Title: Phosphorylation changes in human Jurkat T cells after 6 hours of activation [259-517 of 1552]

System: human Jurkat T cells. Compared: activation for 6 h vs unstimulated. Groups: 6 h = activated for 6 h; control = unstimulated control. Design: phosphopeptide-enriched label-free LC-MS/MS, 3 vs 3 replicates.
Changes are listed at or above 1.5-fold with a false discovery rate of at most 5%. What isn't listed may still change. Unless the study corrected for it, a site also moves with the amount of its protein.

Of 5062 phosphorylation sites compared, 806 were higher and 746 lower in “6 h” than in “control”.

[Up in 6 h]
symbol	site	protein id	description	fold	same direction in
EPB41	S151 and/or S152	P11171	Protein 4.1	4-fold	3/3
SNRNP27	S61 and/or S63	Q8WVK2	U4/U6.U5 small nuclear ribonucleoprotein 27 kDa protein	4-fold	3/3
FUNDC2	S151	Q9BWH2	FUN14 domain-containing protein 2	4-fold	3/3
BAG6	S964	P46379	Large proline-rich protein BAG6	4-fold	3/3
DSN1	S28	Q9H410	Kinetochore-associated protein DSN1 homolog	4-fold	2/2
SRSF11	S456	Q05519	Serine/arginine-rich splicing factor 11	4-fold	3/3
STK3	S316	Q13188	Serine/threonine-protein kinase 3	3.9-fold	3/3
PALM2AKAP2	S979	Q9Y2D5	PALM2-AKAP2 fusion protein	3.9-fold	3/3
H1-4	S36	P10412	Histone H1.4	3.9-fold	3/3
CEP55	S425	Q53EZ4	Centrosomal protein of 55 kDa	3.9-fold	3/3
AFTPH	S518	Q6ULP2	Aftiphilin	3.9-fold	3/3
SRRM2	T2738 and/or S2740	Q9UQ35	Serine/arginine repetitive matrix protein 2	3.9-fold	3/3
MARCKSL1	S93	P49006	MARCKS-related protein	3.8-fold	3/3
SLC20A1	S277	Q8WUM9	Sodium-dependent phosphate transporter 1	3.8-fold	3/3
AEBP2	T6	Q6ZN18	Zinc finger protein AEBP2	3.8-fold	3/3
WDR70	S638	Q9NW82	WD repeat-containing protein 70	3.8-fold	3/3
STIM2	S697	Q9P246	Stromal interaction molecule 2	3.8-fold	3/3
SRSF10	S129	O75494	Serine/arginine-rich splicing factor 10	3.8-fold	3/3
NUP93	S767	Q8N1F7	Nuclear pore complex protein Nup93	3.8-fold	3/3
RRP1B	S731	Q14684	Ribosomal RNA processing protein 1 homolog B	3.7-fold	2/2
PHF3	S125	Q92576	PHD finger protein 3	3.7-fold	3/3
DYNC1H1	S4368	Q14204	Cytoplasmic dynein 1 heavy chain 1	3.7-fold	3/3
USP39	S46	Q53GS9	Ubiquitin carboxyl-terminal hydrolase 39	3.7-fold	3/3
BCL2L12	T33 and/or S37	Q9HB09	Bcl-2-like protein 12	3.7-fold	3/3
SF3A1	S329	Q15459	Splicing factor 3A subunit 1	3.7-fold	3/3
CBX3	S176	Q13185	Chromobox protein homolog 3	3.7-fold	3/3
SRRM2	S295	Q9UQ35	Serine/arginine repetitive matrix protein 2	3.7-fold	3/3
CARMIL2	S1381	Q6F5E8	Capping protein, Arp2/3 and myosin-I linker protein 2	3.7-fold	3/3
SART1	S48	O43290	U4/U6.U5 tri-snRNP-associated protein 1	3.6-fold	3/3
CDYL	S201	Q9Y232	Chromodomain Y-like protein	3.6-fold	3/3
PDCD5	S119	O14737	Programmed cell death protein 5	3.6-fold	3/3
H1-2	T146	P16403	Histone H1.2	3.6-fold	3/3
JUND	S100	P17535	Transcription factor JunD	3.6-fold	3/3
MAP7D1	S70	Q3KQU3	MAP7 domain-containing protein 1	3.6-fold	3/3
DNMT1	S714	P26358	DNA (cytosine-5)-methyltransferase 1	3.6-fold	3/3
NUCKS1	S61	Q9H1E3	Nuclear ubiquitous casein and cyclin-dependent kinase substrate 1	3.6-fold	3/3
SLC2A1	S226	P11166	Solute carrier family 2, facilitated glucose transporter member 1	3.5-fold	3/3
TOR1AIP1	S154	Q5JTV8	Torsin-1A-interacting protein 1	3.5-fold	3/3
MYO18A	S1998 and/or S2002	Q92614	Unconventional myosin-XVIIIa	3.5-fold	3/3
SCML2	S511	Q9UQR0	Sex comb on midleg-like protein 2	3.5-fold	3/3
STIM1	S521	Q13586	Stromal interaction molecule 1	3.5-fold	3/3
TBC1D10B	S707	Q4KMP7	TBC1 domain family member 10B	3.5-fold	3/3
POLR1F	S328	Q3B726	DNA-directed RNA polymerase I subunit RPA43	3.5-fold	3/3
TOMM22	S15	Q9NS69	Mitochondrial import receptor subunit TOM22 homolog	3.5-fold	3/3
MECP2	S216	P51608	Methyl-CpG-binding protein 2	3.5-fold	3/3
AEBP2	S24	Q6ZN18	Zinc finger protein AEBP2	3.5-fold	3/3
SRSF8	S161	Q9BRL6	Serine/arginine-rich splicing factor 8	3.5-fold	3/3
DYNC1LI1	S516	Q9Y6G9	Cytoplasmic dynein 1 light intermediate chain 1	3.5-fold	3/3
ARGLU1	S56	Q9NWB6	Arginine and glutamate-rich protein 1	3.5-fold	2/2
TOR1AIP1	S143	Q5JTV8	Torsin-1A-interacting protein 1	3.5-fold	3/3
RBM15B	S109	Q8NDT2	Putative RNA-binding protein 15B	3.5-fold	3/3
KDM2A	S692	Q9Y2K7	Lysine-specific demethylase 2A	3.5-fold	3/3
PPIG	S251	Q13427	Peptidyl-prolyl cis-trans isomerase G	3.5-fold	2/2
NPM3	S13	O75607	Nucleoplasmin-3	3.5-fold	3/3
PCBP1	S173	Q15365	Poly(rC)-binding protein 1	3.4-fold	3/3
RBM33	S973	Q96EV2	RNA-binding protein 33	3.4-fold	3/3
KIF18B	S662	Q86Y91	Kinesin-like protein KIF18B	3.4-fold	3/3
RANBP2	S2804	P49792	E3 SUMO-protein ligase RanBP2	3.4-fold	3/3
ATAD2	S342	Q6PL18	ATPase family AAA domain-containing protein 2	3.4-fold	2/2
MKI67	S1131	P46013	Proliferation marker protein Ki-67	3.4-fold	3/3
EVL	S349	Q9UI08	Ena/VASP-like protein	3.4-fold	3/3
MCM2	S13	P49736	DNA replication licensing factor MCM2	3.4-fold	3/3
SRFBP1	S203	Q8NEF9	Serum response factor-binding protein 1	3.4-fold	3/3
C2CD5	S661	Q86YS7	C2 domain-containing protein 5	3.4-fold	3/3
HDGFL2	S633	Q7Z4V5	Hepatoma-derived growth factor-related protein 2	3.4-fold	3/3
RCSD1	S177	Q6JBY9	CapZ-interacting protein	3.4-fold	3/3
HACD3	S114	Q9P035	Very-long-chain (3R)-3-hydroxyacyl-CoA dehydratase 3	3.4-fold	3/3
FYN	S21	P06241	Tyrosine-protein kinase Fyn	3.4-fold	3/3
FIP1L1	S500	Q6UN15	Pre-mRNA 3'-end-processing factor FIP1	3.4-fold	3/3
HNRNPA3	S14	P51991	Heterogeneous nuclear ribonucleoprotein A3	3.4-fold	3/3
NUMA1	S271	Q14980	Nuclear mitotic apparatus protein 1	3.4-fold	3/3
RCSD1	S267	Q6JBY9	CapZ-interacting protein	3.4-fold	3/3
H1-4	S2	P10412	Histone H1.4	3.3-fold	3/3
ZMYM3	S464	Q14202	Zinc finger MYM-type protein 3	3.3-fold	3/3
SRRM2	S1110	Q9UQ35	Serine/arginine repetitive matrix protein 2	3.3-fold	3/3
RBBP6	S1179	Q7Z6E9	E3 ubiquitin-protein ligase RBBP6	3.3-fold	3/3
HMGA1	S9	P17096	High mobility group protein HMG-I/HMG-Y	3.3-fold	2/2
IWS1	S377	Q96ST2	Protein IWS1 homolog	3.3-fold	3/3
SPECC1L	S384	Q69YQ0	Cytospin-A	3.3-fold	3/3
UTP3	S365	Q9NQZ2	Something about silencing protein 10	3.3-fold	2/2
PPP4R3A	S741	Q6IN85	Serine/threonine-protein phosphatase 4 regulatory subunit 3A	3.3-fold	3/3
MLH1	S477	P40692	DNA mismatch repair protein Mlh1	3.3-fold	2/2
FNBP4	S499 and/or S508	Q8N3X1	Formin-binding protein 4	3.3-fold	3/3
REPS1	S562	Q96D71	RalBP1-associated Eps domain-containing protein 1	3.3-fold	3/3
DCP1A	S522	Q9NPI6	mRNA-decapping enzyme 1A	3.3-fold	3/3
DKC1	S513	O60832	H/ACA ribonucleoprotein complex subunit DKC1	3.3-fold	3/3
NPM1	S70	P06748	Nucleophosmin	3.3-fold	3/3
UTP3	S368	Q9NQZ2	Something about silencing protein 10	3.3-fold	3/3
TP53BP1	S1317	Q12888	TP53-binding protein 1	3.3-fold	3/3
BAG6	S973	P46379	Large proline-rich protein BAG6	3.3-fold	3/3
PVRIG	S207	Q6DKI7	Transmembrane protein PVRIG	3.3-fold	2/2
PRPF6	S143	O94906	Pre-mRNA-processing factor 6	3.3-fold	2/2
PTPN7	S143	P35236	Tyrosine-protein phosphatase non-receptor type 7	3.2-fold	3/3
EIF5B	S107	O60841	Eukaryotic translation initiation factor 5B	3.2-fold	3/3
PHF2	S905	O75151	Lysine-specific demethylase PHF2	3.2-fold	3/3
SRRM2	S1014	Q9UQ35	Serine/arginine repetitive matrix protein 2	3.2-fold	3/3
RFC1	T161	P35251	Replication factor C subunit 1	3.2-fold	2/2
HCLS1	S275	P14317	Hematopoietic lineage cell-specific protein	3.2-fold	3/3
CHD4	T517	Q14839	Chromodomain-helicase-DNA-binding protein 4	3.2-fold	2/2
NOP56	S520	O00567	Nucleolar protein 56	3.2-fold	3/3
HIRIP3	S530	Q9BW71	HIRA-interacting protein 3	3.2-fold	3/3
DDA1	S95	Q9BW61	DET1- and DDB1-associated protein 1	3.2-fold	3/3
UTP14A	S453	Q9BVJ6	U3 small nucleolar RNA-associated protein 14 homolog A	3.2-fold	3/3
CDKN2AIP	S131	Q9NXV6	CDKN2A-interacting protein	3.2-fold	3/3
ESYT2	S743	A0FGR8	Extended synaptotagmin-2	3.1-fold	3/3
ARHGEF2	S174	Q92974	Rho guanine nucleotide exchange factor 2	3.1-fold	3/3
NIBAN2	S696	Q96TA1	Protein Niban 2	3.1-fold	3/3
MAP4	S280	P27816	Microtubule-associated protein 4	3.1-fold	3/3
RBM34	S14	P42696	RNA-binding protein 34	3.1-fold	3/3
SRSF8	S153 and/or S158	Q9BRL6	Serine/arginine-rich splicing factor 8	3.1-fold	3/3
RUNX1	S276	Q01196	Runt-related transcription factor 1	3.1-fold	3/3
IKZF2	S56	Q9UKS7	Zinc finger protein Helios	3.1-fold	3/3
H1-4	T146	P10412	Histone H1.4	3.1-fold	3/3
INCENP	S314	Q9NQS7	Inner centromere protein	3.1-fold	3/3
EIF5B	S113	O60841	Eukaryotic translation initiation factor 5B	3.1-fold	3/3
ID2	S14	Q02363	DNA-binding protein inhibitor ID-2	3.1-fold	2/2
NKAP	S27	Q8N5F7	NF-kappa-B-activating protein	3-fold	3/3
RNF20	S522	Q5VTR2	E3 ubiquitin-protein ligase BRE1A	3-fold	2/2
BCL2L12	S29	Q9HB09	Bcl-2-like protein 12	3-fold	3/3
RUNX1	S249	Q01196	Runt-related transcription factor 1	3-fold	2/2
SF3B2	S307	Q13435	Splicing factor 3B subunit 2	3-fold	3/3
SRRM2	S1620 and/or S1621	Q9UQ35	Serine/arginine repetitive matrix protein 2	3-fold	3/3
TPD52L2	S12	O43399	Tumor protein D54	3-fold	3/3
NUP107	S86	P57740	Nuclear pore complex protein Nup107	3-fold	2/2
ADAR	T601	P55265	Double-stranded RNA-specific adenosine deaminase	3-fold	3/3
BIN2	S436	Q9UBW5	Bridging integrator 2	3-fold	3/3
IKZF2	S433	Q9UKS7	Zinc finger protein Helios	3-fold	3/3
TGIF2	S2 and/or S4	Q9GZN2	Homeobox protein TGIF2	3-fold	3/3
SRRM2	S300	Q9UQ35	Serine/arginine repetitive matrix protein 2	3-fold	2/2
H1-5	S189	P16401	Histone H1.5	3-fold	3/3

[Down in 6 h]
gene	residue	protein id	protein name	fold	same direction in
RTF1	S650	Q92541	RNA polymerase-associated protein RTF1 homolog	2.7-fold	3/3
MYH9	S1943	P35579	Myosin-9	2.7-fold	3/3
HNRNPM	S481	P52272	Heterogeneous nuclear ribonucleoprotein M	2.7-fold	3/3
SCRIB	S1220	Q14160	Protein scribble homolog	2.7-fold	3/3
SRRM1	S294	Q8IYB3	Serine/arginine repetitive matrix protein 1	2.7-fold	3/3
ARHGEF18	S71	Q6ZSZ5	Rho guanine nucleotide exchange factor 18	2.7-fold	2/2
ZRANB2	S120	O95218	Zinc finger Ran-binding domain-containing protein 2	2.7-fold	3/3
TBC1D1	S627	Q86TI0	TBC1 domain family member 1	2.7-fold	3/3
PFKP	S386	Q01813	ATP-dependent 6-phosphofructokinase, platelet type	2.7-fold	3/3
ACAP2	S581	Q15057	Arf-GAP with coiled-coil, ANK repeat and PH domain-containing protein 2	2.7-fold	2/2
RANBP2	S1456	P49792	E3 SUMO-protein ligase RanBP2	2.6-fold	3/3
HTATSF1	S616	O43719	17S U2 SnRNP complex component HTATSF1	2.6-fold	3/3
HDGF	S165	P51858	Hepatoma-derived growth factor	2.6-fold	3/3
UBAP2L	S116	Q14157	Ubiquitin-associated protein 2-like	2.6-fold	3/3
MSL3	S400	Q8N5Y2	MSL complex subunit 3	2.6-fold	3/3
KLC1	S521	Q07866	Kinesin light chain 1	2.6-fold	3/3
MSN	S407	P26038	Moesin	2.6-fold	3/3
NUDC	T108	Q9Y266	Nuclear migration protein nudC	2.6-fold	3/3
LRRC47	S518	Q8N1G4	Leucine-rich repeat-containing protein 47	2.6-fold	3/3
CDK12	S423	Q9NYV4	Cyclin-dependent kinase 12	2.6-fold	3/3
ARHGAP15	S64	Q53QZ3	Rho GTPase-activating protein 15	2.6-fold	3/3
AP3B2	S272	Q13367	AP-3 complex subunit beta-2	2.6-fold	3/3
CLNS1A	S102	P54105	Methylosome subunit pICln	2.6-fold	3/3
DPYSL2	T509	Q16555	Dihydropyrimidinase-related protein 2	2.5-fold	3/3
JPT1	S131	Q9UK76	Jupiter microtubule associated homolog 1	2.5-fold	2/2
MIER1	S483 and/or S488	Q8N108	Mesoderm induction early response protein 1	2.5-fold	2/2
ATG13	S361	O75143	Autophagy-related protein 13	2.5-fold	3/3
NAP1L1	S10	P55209	Nucleosome assembly protein 1-like 1	2.5-fold	3/3
INPP5J	S914	Q15735	Phosphatidylinositol 4,5-bisphosphate 5-phosphatase A	2.5-fold	3/3
NAP1L4	S125	Q99733	Nucleosome assembly protein 1-like 4	2.5-fold	3/3
SEMA3A	S160	Q14563	Semaphorin-3A	2.5-fold	3/3
HNRNPM	S633	P52272	Heterogeneous nuclear ribonucleoprotein M	2.5-fold	2/2
ZNF316	S112	A6NFI3	Zinc finger protein 316	2.5-fold	3/3
AMOTL1	S793	Q8IY63	Angiomotin-like protein 1	2.5-fold	3/3
LEMD2	S5	Q8NC56	LEM domain-containing protein 2	2.5-fold	3/3
HTATSF1	S387	O43719	17S U2 SnRNP complex component HTATSF1	2.5-fold	3/3
ARPP19	S23	P56211	cAMP-regulated phosphoprotein 19	2.5-fold	3/3
USP39	S97	Q53GS9	Ubiquitin carboxyl-terminal hydrolase 39	2.5-fold	3/3
AHCTF1	S1232	Q8WYP5	Protein ELYS	2.5-fold	2/2
CDCA3	S94	Q99618	Cell division cycle-associated protein 3	2.5-fold	3/3
AKAP11	S444	Q9UKA4	A-kinase anchor protein 11	2.5-fold	3/3
SAFB	S24	Q15424	Scaffold attachment factor B1	2.5-fold	3/3
FXR1	S420	P51114	RNA-binding protein FXR1	2.5-fold	3/3
RFX7	T988	Q2KHR2	DNA-binding protein RFX7	2.5-fold	3/3
ARHGEF2	S151	Q92974	Rho guanine nucleotide exchange factor 2	2.5-fold	3/3
WNK1	T2245	Q9H4A3	Serine/threonine-protein kinase WNK1	2.5-fold	3/3
PCNP	T139	Q8WW12	PEST proteolytic signal-containing nuclear protein	2.5-fold	3/3
TCOF1	T310	Q13428	Treacle protein	2.5-fold	2/2
CDK12	T893	Q9NYV4	Cyclin-dependent kinase 12	2.5-fold	3/3
DDX3X	S82	O00571	ATP-dependent RNA helicase DDX3X	2.5-fold	2/2
NAA10	S205	P41227	N-alpha-acetyltransferase 10	2.5-fold	2/2
UPF1	S1107	Q92900	Regulator of nonsense transcripts 1	2.4-fold	3/3
FNBP1L	S295	Q5T0N5	Formin-binding protein 1-like	2.4-fold	2/2
MYBL2	S241	P10244	Myb-related protein B	2.4-fold	3/3
ADD3	S677	Q9UEY8	Gamma-adducin	2.4-fold	3/3
SRRM2	S1902	Q9UQ35	Serine/arginine repetitive matrix protein 2	2.4-fold	3/3
TCOF1	S1228	Q13428	Treacle protein	2.4-fold	3/3
CDK12	S333	Q9NYV4	Cyclin-dependent kinase 12	2.4-fold	3/3
PPP1R13L	S324	Q8WUF5	RelA-associated inhibitor	2.4-fold	3/3
SENP3	S307	Q9H4L4	Sentrin-specific protease 3	2.4-fold	3/3
MAP1A	S1654	P78559	Microtubule-associated protein 1A	2.4-fold	3/3
PAICS	S27	P22234	Bifunctional phosphoribosylaminoimidazole carboxylase/phosphoribosylaminoimidazole succinocarboxamide synthetase	2.4-fold	3/3
ZRANB2	S188	O95218	Zinc finger Ran-binding domain-containing protein 2	2.4-fold	3/3
THRAP3	S320	Q9Y2W1	Thyroid hormone receptor-associated protein 3	2.4-fold	3/3
SRRM2	S472 and/or S474	Q9UQ35	Serine/arginine repetitive matrix protein 2	2.4-fold	3/3
TMCC1	S382	O94876	Transmembrane and coiled-coil domains protein 1	2.4-fold	3/3
SRRM2	T476	Q9UQ35	Serine/arginine repetitive matrix protein 2	2.4-fold	3/3
EPS15	S796	P42566	Epidermal growth factor receptor substrate 15	2.4-fold	3/3
SRRM2	T2329	Q9UQ35	Serine/arginine repetitive matrix protein 2	2.4-fold	3/3
RB1	S795	P06400	Retinoblastoma-associated protein	2.4-fold	3/3
RABEP1	S410	Q15276	Rab GTPase-binding effector protein 1	2.4-fold	3/3
NUDC	T145	Q9Y266	Nuclear migration protein nudC	2.4-fold	3/3
PRRC2C	S1544	Q9Y520	Protein PRRC2C	2.4-fold	3/3
UFD1	S299	Q92890	Ubiquitin recognition factor in ER-associated degradation protein 1	2.4-fold	3/3
IRAG2	S131	Q12912	Inositol 1,4,5-triphosphate receptor associated 2	2.4-fold	2/2
RSRC2	T16	Q7L4I2	Arginine/serine-rich coiled-coil protein 2	2.4-fold	2/2
BIN2	S357	Q9UBW5	Bridging integrator 2	2.4-fold	3/3
SH3KBP1	S79	Q96B97	SH3 domain-containing kinase-binding protein 1	2.4-fold	3/3
LSM12	T75	Q3MHD2	Protein LSM12	2.4-fold	3/3
SKP2	S75	Q13309	S-phase kinase-associated protein 2	2.4-fold	3/3
DNAJC2	S49	Q99543	DnaJ homolog subfamily C member 2	2.3-fold	3/3
FXR1	S409	P51114	RNA-binding protein FXR1	2.3-fold	3/3
PITPNC1	S26	Q9UKF7	Cytoplasmic phosphatidylinositol transfer protein 1	2.3-fold	3/3
EML3	S176	Q32P44	Echinoderm microtubule-associated protein-like 3	2.3-fold	3/3
TESPA1	S4 and/or T9 and/or S10	A2RU30	Protein TESPA1	2.3-fold	2/2
SATB1	T630	Q01826	DNA-binding protein SATB1	2.3-fold	3/3
PRKAR1A	S83	P10644	cAMP-dependent protein kinase type I-alpha regulatory subunit	2.3-fold	3/3
EXOSC9	S306	Q06265	Exosome complex component RRP45	2.3-fold	3/3
CBX1	S89	P83916	Chromobox protein homolog 1	2.3-fold	3/3
UPF1	S1127	Q92900	Regulator of nonsense transcripts 1	2.3-fold	3/3
YBX1	S176	P67809	Y-box-binding protein 1	2.3-fold	3/3
ZNF579	S194	Q8NAF0	Zinc finger protein 579	2.3-fold	2/2
GAPVD1	S966	Q14C86	GTPase-activating protein and VPS9 domain-containing protein 1	2.3-fold	3/3
PTDSS1	S442	P48651	Phosphatidylserine synthase 1	2.3-fold	3/3
EXO1	S610	Q9UQ84	Exonuclease 1	2.3-fold	3/3
SRSF11	S414	Q05519	Serine/arginine-rich splicing factor 11	2.3-fold	3/3
CDK12	S1083	Q9NYV4	Cyclin-dependent kinase 12	2.3-fold	3/3
PGRMC1	S181	O00264	Membrane-associated progesterone receptor component 1	2.3-fold	3/3
YTHDF2	S5	Q9Y5A9	YTH domain-containing family protein 2	2.3-fold	3/3
CDK1	T14	P06493	Cyclin-dependent kinase 1	2.3-fold	3/3
PML	S542	P29590	Protein PML	2.3-fold	2/2
WBP4	S262	O75554	WW domain-binding protein 4	2.3-fold	3/3
PPP1R12A	S910	O14974	Protein phosphatase 1 regulatory subunit 12A	2.3-fold	3/3
HCFC1	S666	P51610	Host cell factor 1	2.3-fold	3/3
UFL1	S458	O94874	E3 UFM1-protein ligase 1	2.3-fold	3/3
SRRM2	T792	Q9UQ35	Serine/arginine repetitive matrix protein 2	2.3-fold	3/3
DNAJC2	S47	Q99543	DnaJ homolog subfamily C member 2	2.3-fold	3/3
GLCCI1	T350	Q86VQ1	Glucocorticoid-induced transcript 1 protein	2.3-fold	2/2
CLSPN	S1289	Q9HAW4	Claspin	2.3-fold	3/3
RB1	S788	P06400	Retinoblastoma-associated protein	2.2-fold	3/3
FOXK1	S441	P85037	Forkhead box protein K1	2.2-fold	3/3
HNRNPUL2	S185	Q1KMD3	Heterogeneous nuclear ribonucleoprotein U-like protein 2	2.2-fold	2/2
RABL6	S596 and/or T599	Q3YEC7	Rab-like protein 6	2.2-fold	3/3
COIL	T122	P38432	Coilin	2.2-fold	3/3
KIF1B	S1605	O60333	Kinesin-like protein KIF1B	2.2-fold	2/2
WDHD1	S868	O75717	WD repeat and HMG-box DNA-binding protein 1	2.2-fold	3/3
MAP1S	S655	Q66K74	Microtubule-associated protein 1S	2.2-fold	3/3
SYAP1	T248	Q96A49	Synapse-associated protein 1	2.2-fold	3/3
TRIM28	S19	Q13263	Transcription intermediary factor 1-beta	2.2-fold	3/3
CRTC2	S613	Q53ET0	CREB-regulated transcription coactivator 2	2.2-fold	3/3
THRAP3	S560	Q9Y2W1	Thyroid hormone receptor-associated protein 3	2.2-fold	2/2
THOC2	S1417	Q8NI27	THO complex subunit 2	2.2-fold	3/3
DLGAP4	T915	Q9Y2H0	Disks large-associated protein 4	2.2-fold	3/3
IWS1	S287 and/or S289	Q96ST2	Protein IWS1 homolog	2.2-fold	3/3
SSB	S366	P05455	Lupus La protein	2.2-fold	3/3
ERICH1	S254	Q86X53	Glutamate-rich protein 1	2.2-fold	3/3
HELZ	S1317	P42694	Probable helicase with zinc finger domain	2.2-fold	3/3
SAMM50	S243	Q9Y512	Sorting and assembly machinery component 50 homolog	2.2-fold	2/2
AP3B1	S750 and/or S752	O00203	AP-3 complex subunit beta-1	2.2-fold	3/3